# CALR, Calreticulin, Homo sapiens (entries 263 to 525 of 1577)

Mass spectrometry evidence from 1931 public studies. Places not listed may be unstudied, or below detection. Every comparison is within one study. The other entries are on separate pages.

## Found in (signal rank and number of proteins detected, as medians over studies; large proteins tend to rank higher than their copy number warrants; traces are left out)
• luminal progenitor cells; #63 of 5800 (1 study)
• Ishikawa cells; #60 of 5400 (2 studies, 39 to 82)
• cancer cell lines; #69 of 6900 (2 studies, 38 to 100)
• lung endothelial cells; #77 of 8500 (1 study)
• Panc-1 cells; #61 of 5300 (9 studies, middle half 51 to 110)
• OVCAR-8 cells; #65 of 6000 (3 studies, 36 to 96)
• PSN1 cells; #79 of 8900 (1 study)
• PC-3 and PC-3M cells; #43 of 2600 (1 study)
• OECM-1 cells; #69 of 6700 (1 study)
• LOUCY cells; #51 of 3600 (1 study)
• LPS141 cells; #69 of 6600 (1 study)
• HGEK-16 gingival keratinocytes (Homo sapiens with Aggregatibacter aphrophilus with Aggregatibacter actinomycetemcomitans); #49 of 3300 (1 study)
• OCI-AML3 cells; #56 of 4300 (3 studies, 49 to 68)
• ECRF24 cells; #49 of 3300 (1 study)
• HEL92.1.7 cells; #65 of 5800 (1 study)
• neural stem cells; #78 of 8400 (2 studies, 77 to 79)
• endometrium; #54 of 4000 (1 study)
• P12-ICHIKAWA cells; #50 of 3300 (1 study)
• skin fibroblasts; #54 of 3900 (10 studies, middle half 32 to 81)
• placenta; #35 of 1600 (3 studies, 13 to 39)
• AC16 cells (Homo sapiens with Severe acute respiratory syndrome coronavirus 2); #58 of 4400 (1 study)
• BPH1 cells; #35 of 1600 (1 study)
• HLE-B3 cells; #60 of 4600 (1 study)
• WPMY-1 cells; #49 of 3100 (1 study)
• bone marrow stromal cells; #47 of 2800 (2 studies, 24 to 70)
• myotubes; #45 of 2500 (3 studies, 41 to 50)
• tumor pericytes; #67 of 5600 (1 study)
• GAMG cells; #75 of 7000 (2 studies, 67 to 83)
• myoblasts; #46 of 2700 (2 studies, 44 to 49)
• mesenchymal stem cells; #62 of 4800 (4 studies, 30 to 100)
• brain endothelial cells; #84 of 8500 (1 study)
• kidney endothelial cells; #84 of 8500 (1 study)
• H1299 cells; #78 of 7300 (3 studies, 46 to 280)
• oocytes; #40 of 1900 (1 study)
• C3A cells; #54 of 3400 (1 study)
• cardiac fibroblasts; #52 of 3200 (2 studies, 43 to 61)
• CD34+ hematopoietic stem/progenitor cells; #77 of 7000 (1 study)
• bone marrow leukemic blasts; #43 of 2200 (1 study)
• pancreatic tumor; #66 of 5100 (4 studies, 28 to 96)
• nasal epithelium ALI culture (Homo sapiens with Severe acute respiratory syndrome coronavirus 2); #61 of 4300 (1 study)
• SW48 cells; #54 of 3400 (1 study)
• lung microvascular endothelial cells; #63 of 4600 (1 study)
• A375 cells; #69 of 5500 (15 studies, middle half 48 to 96)
• differentiated SH-SY5Y cells; #34 of 1300 (1 study)
• HBLAK cells; #46 of 2400 (1 study)
• NCI-H1975 cells; #70 of 5500 (2 studies, 68 to 71)
• Expi293F cells; #55 of 3400 (1 study)
• monocytes; #51 of 2900 (4 studies, 34 to 190)
• low-grade serous ovarian carcinoma cell lines; #70 of 5500 (1 study)
• OKF6/TERT1 cells; #61 of 4100 (1 study)
• ABC-1 cells; #55 of 3300 (1 study)
• intestinal organoid monolayers (Homo sapiens with microbial community); #76 of 6300 (1 study)
• monocytes (Homo sapiens with Zika virus); #51 of 2800 (1 study)
• OVCAR-3 cells; #82 of 7300 (3 studies, 40 to 740)
• naive pluripotent stem cells; #63 of 4300 (1 study)
• NALM-6 cells; #87 of 8100 (1 study)
• MEG-01 cells; #82 of 7300 (2 studies, 77 to 88)
• H1792 cells; #52 of 2900 (1 study)
• bronchial epithelial cells; #59 of 3700 (3 studies, 41 to 340)
• 293T cells (Homo sapiens with Severe acute respiratory syndrome coronavirus 2); #85 of 7600 (1 study)
• VCaP cells; #78 of 6300 (2 studies, 21 to 130)
• Caki-1 cells; #46 of 2200 (3 studies, 38 to 150)
• LS174T cells; #68 of 4700 (2 studies, 58 to 77)
• AC16 cells; #79 of 6500 (2 studies, 59 to 99)
• HUVEC; #77 of 6000 (7 studies, 27 to 240)
• T47D cells; #65 of 4300 (8 studies, middle half 50 to 82)
• SK-MEL-147 cells; #89 of 8000 (1 study)
• HEK293A cells; #66 of 4400 (1 study)
• nasal epithelium ALI culture; #66 of 4300 (1 study)
• hepatocyte spheroids; #57 of 3200 (3 studies, 41 to 83)
• CHLA-266 cells; #53 of 2700 (1 study)
• monocyte-derived dendritic cells; #47 of 2100 (1 study)
• pancreatic islets; #70 of 4700 (3 studies, 46 to 220)
• HCC827 cells; #69 of 4500 (2 studies, 67 to 71)
• RPE1 cells; #56 of 3000 (6 studies, 25 to 160)
• 92-1 cells; #56 of 2900 (1 study)
• Calu-3 cells; #90 of 7400 (2 studies, 41 to 140)
• HMEC-1 cells; #60 of 3300 (1 study)
• HFF-1 cells (Homo sapiens with Human betaherpesvirus 5); #74 of 5100 (1 study)
• OPM-2 cells; #94 of 8100 (1 study)
• induced hepatocytes; #80 of 5900 (1 study)
• A549-ACE2 cells (Homo sapiens with Severe acute respiratory syndrome-related coronavirus); #79 of 5700 (1 study)
• A549-ACE2 cells (Homo sapiens with Severe acute respiratory syndrome coronavirus 2); #79 of 5700 (3 studies, 68 to 440)
• lymph node; #47 of 2000 (1 study)
• OE33 cells; #71 of 4600 (2 studies, 55 to 87)
• iPSC-derived neurons; #86 of 6800 (6 studies, 54 to 280)
• Huh7 cells (Homo sapiens with Dengue virus); #45 of 1800 (1 study)
• MDA-MB-231 cells; #68 of 4100 (40 studies, middle half 50 to 88)
• Ramos cells; #71 of 4500 (5 studies, 53 to 310)
• ovarian clear cell carcinoma cells; #83 of 6100 (1 study)
• ovarian tumor; #91 of 7300 (3 studies, 45 to 170)
• Flp-In 293 cells; #93 of 7700 (1 study)
• iPSC-derived podocytes; #62 of 3400 (1 study)
• iPSC-derived cardiomyocytes; #73 of 4600 (8 studies, middle half 49 to 110)
• A431/CCKBR cells; #64 of 3500 (1 study)
• Jurkat cells; #77 of 5000 (20 studies, middle half 45 to 170)
• MIA PaCa-2 cells; #77 of 5000 (12 studies, middle half 70 to 160)
• pancreatic β-like cell spheroids; #53 of 2400 (1 study)
• ACHN cells; #64 of 3400 (1 study)
• trophectoderm stem cells; #60 of 3000 (1 study)
• cartilage chondrocytes; #61 of 3100 (1 study)
• LM3 cells; #80 of 5300 (1 study)
• pancreatic cancer cells; #88 of 6300 (3 studies, 39 to 150)
• synovial fibroblasts; #52 of 2200 (3 studies, 6 to 83)
• NCI-H838 cells; #63 of 3100 (1 study)
• RCC4 cells; #90 of 6300 (1 study)
• DLD-1 cells; #70 of 3800 (9 studies, middle half 47 to 96)
• JHOC-5 cells; #94 of 6900 (2 studies, 86 to 100)
• SGBS preadipocytes; #58 of 2600 (1 study)
• CHME3 cells; #70 of 3800 (1 study)
• H226 cells; #64 of 3100 (1 study)
• A549-ACE2 cells; #86 of 5700 (3 studies, 71 to 370)
• coronary artery endothelial cells; #72 of 3900 (4 studies, 28 to 250)
• liver spheroids; #70 of 3700 (2 studies, 66 to 74)
• KURAMOCHI cells; #82 of 5100 (1 study)
• IGROV1 cells; #83 of 5200 (1 study)
• SCaBER cells; #85 of 5400 (1 study)
• liver; #79 of 4700 (21 studies, middle half 48 to 120)
• neural progenitor cells; #88 of 5700 (5 studies, 43 to 200)
• neuroblastoma cells; #46 of 1600 (3 studies, 27 to 67)
• Ewing sarcoma xenograft tumors (Homo sapiens with Mus musculus); #87 of 5600 (1 study)
• HCCLM3 cells; #89 of 5800 (1 study)
• OCI-Ly1 cells; #100 of 7900 (1 study)
• MV4-11 cells; #94 of 6300 (6 studies, 20 to 360)
• dermal microvascular endothelial cells; #97 of 6700 (2 studies, 91 to 100)
• pancreatic tumor epithelium; #67 of 3200 (1 study)
• 786-O cells; #48 of 1600 (3 studies, 42 to 350)
• colon mucosa; #73 of 3700 (4 studies, 42 to 93)
• Capan-2 cells; #59 of 2400 (3 studies, 43 to 75)
• KM12C cells; #99 of 6800 (1 study)
• NCI-H2030 cells; #90 of 5600 (2 studies, 76 to 100)
• HFF-1 cells; #83 of 4700 (4 studies, 24 to 450)
• KM12SM cells; #100 of 6700 (1 study)
• primary hepatocytes; #86 of 4900 (3 studies, 50 to 140)
• HSC-6 cells; #70 of 3200 (1 study)
• cancer-associated fibroblasts; #100 of 6700 (2 studies, 39 to 160)
• OSU-CLL cells; #36 of 840 (1 study)
• H1944 cells; #64 of 2700 (1 study)
• iPSC-derived neural stem cells (Homo sapiens with Zika virus); #48 of 1500 (1 study)
• cortical organoids; #87 of 4800 (5 studies, 42 to 240)
• BE(2)-C cells; #92 of 5400 (2 studies, 82 to 100)
• LM2 cells; #110 of 7400 (1 study)
• T cells; #77 of 3700 (7 studies, 38 to 130)
• induced pluripotent stem cells; #110 of 7000 (20 studies, middle half 70 to 170)
• Caco-2 cells; #85 of 4500 (7 studies, 27 to 130)
• bone marrow mesenchymal stem cells; #80 of 4000 (3 studies, 29 to 280)
• A673 cells; #98 of 5900 (2 studies, 27 to 170)
• U2OS cells; #88 of 4800 (20 studies, middle half 48 to 120)
• chorionic villus; #33 of 680 (1 study)
• SU.86.86 cells; #110 of 7900 (1 study)
• midbrain organoids; #84 of 4400 (2 studies, 81 to 87)
• LN-229 cells; #56 of 2000 (2 studies, 54 to 59)
• TIG-3 cells; #100 of 6700 (1 study)
• alveolar type 2 epithelial cells; #65 of 2600 (1 study)
• Huh7 cells (Homo sapiens with Poliovirus); #54 of 1800 (1 study)
• PANC-1 and stellate cell co-culture; #60 of 2200 (1 study)
• thyroid gland; #81 of 4000 (3 studies, 32 to 390)
• DAOY cells; #99 of 5900 (2 studies, 85 to 110)
• A549 cells (Homo sapiens with Simian adenovirus Y25 with Severe acute respiratory syndrome coronavirus 2); #100 of 6400 (1 study)
• SW480 and SW620 cells; #78 of 3700 (1 study)
• mobilized peripheral blood CD34+ cells; #120 of 8300 (1 study)
• Panc 10.05 cells; #96 of 5500 (1 study)
• liver metastasis; #110 of 7000 (1 study)
• GSC456 glioblastoma stem cells; #110 of 7000 (1 study)
• ileum; #78 of 3500 (1 study)
• KARPAS-45 cells; #76 of 3400 (1 study)
• Caco-2 cells (Homo sapiens with Severe acute respiratory syndrome coronavirus 2); #94 of 5100 (4 studies, 54 to 140)
• NB1 cells; #120 of 8300 (2 studies)
• SK-OV-3 cells; #77 of 3400 (6 studies, 17 to 440)
• metastatic tumor; #60 of 2100 (1 study)
• prostate tumor xenograft; #51 of 1500 (1 study)
• UPMM2 cells; #72 of 3000 (1 study)
• PeTa cells; #80 of 3700 (1 study)
• ALL-SIL cells; #76 of 3300 (1 study)
• colorectal cancer organoids; #90 of 4600 (4 studies, 33 to 160)
• HPAC cells; #65 of 2400 (3 studies, 61 to 94)
• amnion; #61 of 2100 (1 study)
• HPNE cells; #68 of 2600 (2 studies, 38 to 98)
• K029A cells; #110 of 6600 (1 study)
• colon cancer cells; #100 of 6100 (1 study)
• HPDE cells; #67 of 2500 (1 study)
• RERF-LC-KJ cells; #76 of 3300 (1 study)
• HCC1937 cells; #85 of 4100 (1 study)
• UPMD2 cells; #75 of 3200 (1 study)
• SH-SY5Y cells; #110 of 7100 (16 studies, middle half 80 to 180)
• BT-20 cells; #100 of 6000 (2 studies, 39 to 170)
• LGG275 astrocytoma cells; #98 of 5300 (1 study)
• HBEC3-KT cells; #92 of 4600 (1 study)
• MCF7 cells; #86 of 4000 (38 studies, middle half 59 to 150)
• CFPAC-1 cells; #64 of 2200 (2 studies, 58 to 69)
• A549 cells (Homo sapiens with Influenza A virus); #110 of 7100 (4 studies, 100 to 180)
• BJ fibroblasts; #68 of 2500 (1 study)
• SUIT-2 cells; #66 of 2300 (2 studies, 59 to 72)
• UPMM3 cells; #78 of 3200 (1 study)
• ACH-3P cells; #70 of 2600 (1 study)
• platelets; #77 of 3100 (7 studies, 43 to 130)
• SNU-387 cells; #110 of 6300 (2 studies, 95 to 120)
• brainstem organoids; #76 of 3000 (1 study)
• SCC61 cells; #80 of 3300 (1 study)
• H1688 cells; #65 of 2200 (1 study)
• AML cells; #110 of 5800 (4 studies, 13 to 3700)
• RPTEC/TERT1 cells; #81 of 3300 (2 studies, 72 to 90)
• SK-MEL-239 cells; #96 of 4700 (1 study)
• HCT116 cells; #100 of 5100 (34 studies, middle half 75 to 130)
• head and neck squamous cell carcinoma tumor; #140 of 9200 (1 study)
• keratinocytes; #90 of 4100 (6 studies, 47 to 150)
• HEL cells; #100 of 5500 (1 study)
• iPSC-derived midbrain dopaminergic neurons; #120 of 6800 (2 studies, 60 to 170)
• MCF7-TR cells; #51 of 1300 (1 study)
• MNT-1 cells; #110 of 5800 (2 studies, 32 to 190)
• SK-HEP-1 cells; #87 of 3600 (1 study)
• cardiac organoids; #100 of 5200 (2 studies, 97 to 110)
• iPSC-derived neural stem cells (Homo sapiens with Dengue virus); #56 of 1500 (1 study)
• epidermis of skin equivalent; #88 of 3700 (1 study)
• CD4+ CAR-T cells; #100 of 5100 (1 study)
• SK-MEL-2 cells; #120 of 6600 (1 study)
• exocrine pancreas; #110 of 5800 (2 studies, 34 to 190)
• K562 cells; #110 of 5900 (24 studies, middle half 84 to 270)
• iPSC-derived cardiomyocyte differentiation culture; #97 of 4400 (1 study)
• prostate tumor orthograft (Homo sapiens with Mus musculus); #80 of 3000 (1 study)
• pluripotent stem cell-derived neurons; #94 of 4100 (1 study)
• MDA-MB-231-LM2 cells; #110 of 5600 (1 study)
• EGI-1 cells; #110 of 5800 (1 study)
• HD-MB03 cells; #98 of 4300 (2 studies, 91 to 100)
• RD cells; #130 of 7700 (2 studies, 83 to 180)
• HFF cells infected with parasites (Toxoplasma gondii with Homo sapiens); #95 of 4000 (1 study)
• CD8+ CAR-T cells; #120 of 6400 (1 study)
• SW480 cells; #120 of 6500 (9 studies, middle half 120 to 200)
• NIH:OVCAR-3 cells; #110 of 4900 (1 study)
• HPB-ALL cells; #86 of 3200 (1 study)
• endometrial stromal cells; #54 of 1300 (1 study)
• osteoblasts; #130 of 7100 (1 study)
• ReN-derived astrocytes; #74 of 2300 (1 study)
• HEK293 cells; #110 of 5400 (53 studies, middle half 71 to 150)
• cortex-derived Silk-Ovarioids; #37 of 580 (1 study)
• menstrual blood-derived mesenchymal stem cells; #55 of 1300 (1 study)
• neural retina; #44 of 810 (1 study)
• hESC-derived organoids; #130 of 7200 (1 study)
• T-REx-293 cells; #130 of 7100 (2 studies, 67 to 200)
• 293T cells; #110 of 5400 (2 studies, 79 to 150)
• breast cell lines; #76 of 2300 (1 study)
• peripheral blood mononuclear cells; #120 of 5900 (5 studies, 29 to 250)
• LS1034 cells; #140 of 7900 (1 study)
• HCC38 cells; #49 of 960 (1 study)
• SU-DIPGXIII cells; #81 of 2600 (1 study)
• Calu-3 cells (Homo sapiens with Severe acute respiratory syndrome coronavirus 2); #140 of 7400 (4 studies, 65 to 270)
• CD4+CCR6+ T cells; #110 of 5000 (1 study)
• HAP1 cells; #130 of 7000 (12 studies, middle half 100 to 170)
• SKOV3-IP1 cells; #130 of 6300 (1 study)
• RKO cells; #120 of 5200 (9 studies, middle half 100 to 140)
• RMG-1 cells; #80 of 2500 (1 study)
• HPAF-II cells; #83 of 2700 (3 studies, 73 to 150)
• HEK293 Flp-In cells; #150 of 8400 (1 study)
• iPSC-derived neural stem cells; #62 of 1500 (1 study)
• macrophages; #97 of 3600 (2 studies, 74 to 120)
• HepaRG cells; #76 of 2200 (3 studies, 62 to 120)
• SK-N-BE(2) cells (Homo sapiens with Human alphaherpesvirus 3); #120 of 5600 (1 study)
• hepatic progenitor cells; #94 of 3400 (1 study)
• vertebra bone marrow; #120 of 5400 (1 study)
• cardiac microtissue; #94 of 3300 (1 study)
• naive B cells; #94 of 3300 (2 studies, 91 to 97)
• HFE cells; #67 of 1700 (1 study)
• A1847 cells; #110 of 4400 (1 study)